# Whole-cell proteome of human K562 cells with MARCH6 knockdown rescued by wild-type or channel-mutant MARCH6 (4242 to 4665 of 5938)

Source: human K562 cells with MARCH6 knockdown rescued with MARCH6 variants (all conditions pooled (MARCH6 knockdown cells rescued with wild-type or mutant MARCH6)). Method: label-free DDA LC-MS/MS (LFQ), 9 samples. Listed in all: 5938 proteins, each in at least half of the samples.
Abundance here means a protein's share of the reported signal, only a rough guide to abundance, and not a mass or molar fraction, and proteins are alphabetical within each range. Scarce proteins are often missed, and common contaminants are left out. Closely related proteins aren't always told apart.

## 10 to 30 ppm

| gene | protein id |
| --- | --- |
| AAK1 | Q2M2I8 |
| ABCC1 | P33527 |
| ABCC4 | O15439 |
| ABCC5 | O15440 |
| ABT1 | Q9ULW3 |
| ACTR5 | Q9H9F9 |
| AGA | P20933 |
| AGPAT3 | Q9NRZ7 |
| AKT1 | P31749 |
| ALAD | P13716 |
| ALG2 | Q9H553 |
| ALKBH4 | Q9NXW9 |
| AMDHD2 | Q9Y303 |
| AMFR | Q9UKV5 |
| ANKS1A | Q92625 |
| ANXA6 | P08133 |
| ARFRP1 | Q13795 |
| ARG2 | P78540 |
| ARHGAP19 | Q14CB8 |
| ARHGAP35 | Q9NRY4 |
| ARID3B | Q8IVW6 |
| ARL14EP | Q8N8R7 |
| ARL6IP6 | Q8N6S5 |
| ARNT | P27540 |
| ARV1 | Q9H2C2 |
| ASPH | Q12797 |
| ASPM | Q8IZT6 |
| ATG101 | Q9BSB4 |
| ATG4A | Q8WYN0 |
| ATP6V0A2 | Q9Y487 |
| ATXN3 | P54252 |
| AVL9 | Q8NBF6 |
| B4GALT1 | P15291 |
| BCAR1 | P56945 |
| BCL7C | Q8WUZ0 |
| BECN1 | Q14457 |
| BLOC1S4 | Q9NUP1 |
| BOD1L1 | Q8NFC6 |
| BRD7 | Q9NPI1 |
| BRD9 | Q9H8M2 |
| C2CD2L | O14523 |
| CALCOCO2 | Q13137 |
| CAND2 | O75155 |
| CANT1 | Q8WVQ1 |
| CARD9 | Q9H257 |
| CASP10 | Q92851 |
| CBFA2T3 | O75081 |
| CBR4 | Q8N4T8 |
| CCDC50 | Q8IVM0 |
| CCDC88A | Q3V6T2 |
| CCNY | Q8ND76 |
| CD151 | P48509 |
| CD53 | P19397 |
| CD63 | P08962 |
| CDC20 | Q12834 |
| CDC25C | P30307 |
| CDC42EP1 | Q00587 |
| CDIPT | O14735 |
| CDK5RAP1 | Q96SZ6 |
| CDYL | Q9Y232 |
| CEBPB | P17676 |
| CHD8 | Q9HCK8 |
| CHEK2 | O96017 |
| CHMP2B | Q9UQN3 |
| CINP | Q9BW66 |
| CLCN3 | P51790 |
| CLGN | O14967 |
| COA1 | Q9GZY4 |
| COG2 | Q14746 |
| COG6 | Q9Y2V7 |
| COPRS | Q9NQ92 |
| COQ3 | Q9NZJ6 |
| COX18 | Q8N8Q8 |
| CPTP | Q5TA50 |
| CRBN | Q96SW2 |
| CREBBP | Q92793 |
| CSNK1G2/CSNK1G3/CSNK1G1 | P78368 |
| CXorf38 | Q8TB03 |
| DCAF8 | Q5TAQ9 |
| DCAKD | Q8WVC6 |
| DCTN5 | Q9BTE1 |
| DDX19B | Q9UMR2 |
| DDX31 | Q9H8H2 |
| DESI1 | Q6ICB0 |
| DGKZ | Q13574 |
| DHRS1 | Q96LJ7 |
| DHRS7B | Q6IAN0 |
| DHX33 | Q9H6R0 |
| DHX40 | Q8IX18 |
| DIAPH3 | Q9NSV4 |
| DLGAP4 | Q9Y2H0 |
| DNAJC13 | O75165 |
| DSCC1 | Q9BVC3 |
| DSN1 | Q9H410 |
| DST | Q03001 |
| DTNBP1 | Q96EV8 |
| DUSP9 | Q99956 |
| DYNC1LI2 | O43237 |
| ELF1 | P32519 |
| EML3 | Q32P44 |
| ERGIC1 | Q969X5 |
| ERMP1 | Q7Z2K6 |
| ESRRA | P11474 |
| ETNK1 | Q9HBU6 |
| EXOC6 | Q8TAG9 |
| EXOC8 | Q8IYI6 |
| FAM120B | Q96EK7 |
| FAM20B | O75063 |
| FAM210B | Q96KR6 |
| FAM83D | Q9H4H8 |
| FANCA | O15360 |
| FARS2 | O95363 |
| FNTB | P49356 |
| FSAF1 | Q8NDD1 |
| FUCA2 | Q9BTY2 |
| FUT11 | Q495W5 |
| GAN | Q9H2C0 |
| GATC | O43716 |
| GBA1 | P04062 |
| GCC1 | Q96CN9 |
| GCLC | P48506 |
| GEMIN6 | Q8WXD5 |
| GEMIN7 | Q9H840 |
| GGA3 | Q9NZ52 |
| GGCX | P38435 |
| GHDC | Q8N2G8 |
| GK/GK3 | P32189 |
| GLRX2 | Q9NS18 |
| GLUD2 | P49448 |
| GMDS | O60547 |
| GMPR2 | Q9P2T1 |
| GNG12 | Q9UBI6 |
| GOLGA4 | Q13439 |
| GRPEL2 | Q8TAA5 |
| GSTM4/GSTM1 | Q03013 |
| GTF3C2 | Q8WUA4 |
| GTPBP3 | Q969Y2 |
| GTPBP6 | O43824 |
| HARS2 | P49590 |
| HASPIN | Q8TF76 |
| HAUS8 | Q9BT25 |
| HDAC3 | O15379 |
| HDAC7 | Q8WUI4 |
| HEATR6 | Q6AI08 |
| HEBP1 | Q9NRV9 |
| HECTD3 | Q5T447 |
| HIRIP3 | Q9BW71 |
| HOXB4 | P17483 |
| HSF1 | Q00613 |
| HSPG2 | P98160 |
| HUS1 | O60921 |
| ILRUN | Q9H6K1 |
| INF2 | Q27J81 |
| INPP5B | P32019 |
| INPPL1 | O15357 |
| INTS12 | Q96CB8 |
| IRF2BPL | Q9H1B7 |
| ISG20L2 | Q9H9L3 |
| ITPR3 | Q14573 |
| JUND | P17535 |
| KCTD5 | Q9NXV2 |
| KDELR1 | P24390 |
| KDM1B | Q8NB78 |
| KDM5B | Q9UGL1 |
| KDM5C | P41229 |
| KIAA2013 | Q8IYS2 |
| KLHDC4 | Q8TBB5 |
| KNL1 | Q8NG31 |
| L1RE1 | Q9UN81 |
| L2HGDH | Q9H9P8 |
| LAGE3 | Q14657 |
| LCORL | Q8N3X6 |
| LENG8 | Q96PV6 |
| LEPR | P48357 |
| LIMA1 | Q9UHB6 |
| LPCAT2 | Q7L5N7 |
| LUZP1 | Q86V48 |
| MAD2L1BP | Q15013 |
| MAFG | O15525 |
| MALSU1 | Q96EH3 |
| MAN1B1 | Q9UKM7 |
| MAN2B1 | O00754 |
| MAP3K7 | O43318 |
| MAPDA | Q6DHV7 |
| MAPK3 | P27361 |
| MASTL | Q96GX5 |
| MAU2 | Q9Y6X3 |
| MBNL2 | Q5VZF2 |
| MED22 | Q15528 |
| MED29 | Q9NX70 |
| MED8 | Q96G25 |
| METTL14 | Q9HCE5 |
| METTL15 | A6NJ78 |
| MGA | Q8IWI9 |
| MGAT2 | Q10469 |
| MIA2 | Q96PC5 |
| MICU1 | Q9BPX6 |
| MICU2 | Q8IYU8 |
| MIER1 | Q8N108 |
| MIS12 | Q9H081 |
| MPHOSPH9 | Q99550 |
| MPV17L2 | Q567V2 |
| MRPL35 | Q9NZE8 |
| MRS2 | Q9HD23 |
| MTRR | Q9UBK8 |
| MUL1 | Q969V5 |
| MVK | Q03426 |
| MYCBP2 | O75592 |
| N4BP1 | O75113 |
| NAA35 | Q5VZE5 |
| NAB2 | Q15742 |
| NANP | Q8TBE9 |
| NCBP3 | Q53F19 |
| NCK1 | P16333 |
| NDUFA11 | Q86Y39 |
| NEB | P20929 |
| NEDD1 | Q8NHV4 |
| NF1 | P21359 |
| NFATC2 | Q13469 |
| NFATC2IP | Q8NCF5 |
| NFATC3 | Q12968 |
| NFKB1 | P19838 |
| NFKB2 | Q00653 |
| NHEJ1 | Q9H9Q4 |
| NHERF2 | Q15599 |
| NMNAT1 | Q9HAN9 |
| NMRAL1 | Q9HBL8 |
| NOM1 | Q5C9Z4 |
| NPC2 | P61916 |
| NRF1 | Q16656 |
| NRM | Q8IXM6 |
| NSL1 | Q96IY1 |
| NSMCE1 | Q8WV22 |
| NSMCE4A | Q9NXX6 |
| ORC1 | Q13415 |
| OS9 | Q13438 |
| OXNAD1 | Q96HP4 |
| PACS1 | Q6VY07 |
| PAK4 | O96013 |
| PCGF1 | Q9BSM1 |
| PCGF6 | Q9BYE7 |
| PDLIM4 | P50479 |
| PER3 | P56645 |
| PEX11B | O96011 |
| PEX3 | P56589 |
| PEX6 | Q13608 |
| PHACTR4 | Q8IZ21 |
| PHKG2 | P15735 |
| PIAS1 | O75925 |
| PIK3CG | P48736 |
| PIK3R2 | O00459 |
| PJA2 | O43164 |
| PKN2 | Q16513 |
| PLEKHA5 | Q9HAU0 |
| PLSCR1 | O15162 |
| PNKD | Q8N490 |
| POGZ | Q7Z3K3 |
| POLR3K | Q9Y2Y1 |
| PON2 | Q15165 |
| POP4 | O95707 |
| POP7 | O75817 |
| PPFIA1 | Q13136 |
| PPM1H | Q9ULR3 |
| PPT2 | Q9UMR5 |
| PRKCQ | Q04759 |
| PRMT9 | Q6P2P2 |
| PRORP | O15091 |
| PRSS21 | Q9Y6M0 |
| PTBP2 | Q9UKA9 |
| PTGR2 | Q8N8N7 |
| PTPRA | P18433 |
| PXMP2 | Q9NR77 |
| PYGL | P06737 |
| QSOX2 | Q6ZRP7 |
| RAB24 | Q969Q5 |
| RAB6B | Q9NRW1 |
| RABEP2 | Q9H5N1 |
| RAD51C | O43502 |
| RALBP1 | Q15311 |
| RANBP10 | Q6VN20 |
| RAP2A | P10114 |
| RARS2 | Q5T160 |
| RBM19 | Q9Y4C8 |
| RBM33 | Q96EV2 |
| RBM45 | Q8IUH3 |
| RBMX2 | Q9Y388 |
| RBPJ | Q06330 |
| RCE1 | Q9Y256 |
| REEP4 | Q9H6H4 |
| RETSAT | Q6NUM9 |
| RFX1 | P22670 |
| RILPL1 | Q5EBL4 |
| RNF123 | Q5XPI4 |
| RNF14 | Q9UBS8 |
| ROR2 | Q01974 |
| RP9 | Q8TA86 |
| RRAGC | Q9HB90 |
| RRM2B | Q7LG56 |
| RRP36 | Q96EU6 |
| RSBN1 | Q5VWQ0 |
| RSBN1L | Q6PCB5 |
| RTF2 | Q9BY42 |
| RTN2 | O75298 |
| RUNX1 | Q01196 |
| RUSF1 | Q96GQ5 |
| SAMD4B | Q5PRF9 |
| SAP130 | Q9H0E3 |
| SAP30 | O75446 |
| SASS6 | Q6UVJ0 |
| SATB2 | Q9UPW6 |
| SCAP | Q12770 |
| SCRN2 | Q96FV2 |
| SDHAF3 | Q9NRP4 |
| SDSL | Q96GA7 |
| SELENOO | Q9BVL4 |
| SETD3 | Q86TU7 |
| SFXN2 | Q96NB2 |
| SH3BGRL2 | Q9UJC5 |
| SHCBP1 | Q8NEM2 |
| SHOC2 | Q9UQ13 |
| SIL1 | Q9H173 |
| SIRT5 | Q9NXA8 |
| SKP2 | Q13309 |
| SLC12A2 | P55011 |
| SLC20A1 | Q8WUM9 |
| SLC25A15 | Q9Y619 |
| SLC25A33 | Q9BSK2 |
| SLC25A40 | Q8TBP6 |
| SLC30A6 | Q6NXT4 |
| SLC30A7 | Q8NEW0 |
| SLC31A1 | O15431 |
| SLC33A1 | O00400 |
| SLC35F6 | Q8N357 |
| SLC37A4 | O43826 |
| SLU7 | O95391 |
| SMAD5/SMAD1 | Q99717 |
| SMARCAL1 | Q9NZC9 |
| SMG6 | Q86US8 |
| SMIM20 | Q8N5G0 |
| SMN1 | Q16637 |
| SNRNP27 | Q8WVK2 |
| SNTB2 | Q13425 |
| SNX11 | Q9Y5W9 |
| SNX8 | Q9Y5X2 |
| SPAST | Q9UBP0 |
| SPEN | Q96T58 |
| SPRYD7 | Q5W111 |
| SPTY2D1 | Q68D10 |
| SSNA1 | O43805 |
| ST7 | Q9NRC1 |
| STEEP1 | Q9H5V9 |
| STK38 | Q15208 |
| STON2 | Q8WXE9 |
| STRIP1 | Q5VSL9 |
| STRN4 | Q9NRL3 |
| STX6 | O43752 |
| SULT1A4/SULT1A3 | P0DMN0 |
| SYVN1 | Q86TM6 |
| TACC1 | O75410 |
| TADA1 | Q96BN2 |
| TAF12 | Q16514 |
| TAF6L | Q9Y6J9 |
| TARBP2 | Q15633 |
| TCF12 | Q99081 |
| TEFM | Q96QE5 |
| TERF2 | Q15554 |
| TGFBR1 | P36897 |
| TIMM17A | Q99595 |
| TJP2 | Q9UDY2 |
| TLE5 | Q08117 |
| TMED8 | Q6PL24 |
| TMEM201 | Q5SNT2 |
| TMEM222 | Q9H0R3 |
| TMEM259 | Q4ZIN3 |
| TMEM38B | Q9NVV0 |
| TMEM41B | Q5BJD5 |
| TMX4 | Q9H1E5 |
| TONSL | Q96HA7 |
| TOPBP1 | Q92547 |
| TP53BP2 | Q13625 |
| TRABD | Q9H4I3 |
| TRAM1 | Q15629 |
| TRAPPC6B | Q86SZ2 |
| TRAPPC8 | Q9Y2L5 |
| TRIT1 | Q9H3H1 |
| TRMT10A | Q8TBZ6 |
| TRNAU1AP | Q9NX07 |
| TSC22D1 | Q15714 |
| TSC22D2 | O75157 |
| TSEN54 | Q7Z6J9 |
| TSR3 | Q9UJK0 |
| TTC38 | Q5R3I4 |
| TUT4 | Q5TAX3 |
| UBAC2 | Q8NBM4 |
| UIMC1 | Q96RL1 |
| UNC119B | A6NIH7 |
| USP19 | O94966 |
| USP25 | Q9UHP3 |
| USP34 | Q70CQ2 |
| VMA12 | Q8N511 |
| VMA22 | Q96NT0 |
| VMP1 | Q96GC9 |
| VPS11 | Q9H270 |
| VPS13B | Q7Z7G8 |
| VPS26C | O14972 |
| VPS39 | Q96JC1 |
| VRK3 | Q8IV63 |
| VTI1B | Q9UEU0 |
| WDR11 | Q9BZH6 |
| WDR62 | O43379 |
| WDR89 | Q96FK6 |
| WIZ | O95785 |
| XIAP | P98170 |
| XPA | P23025 |
| ZFC3H1 | O60293 |
| ZMIZ2 | Q8NF64 |
| ZMYM1 | Q5SVZ6 |
| ZNF131 | P52739 |
| ZNF281 | Q9Y2X9 |
| ZNF384 | Q8TF68 |
| ZNF592 | Q92610 |
| ZNF593 | O00488 |
| ZNF618 | Q5T7W0 |
| ZNHIT6 | Q9NWK9 |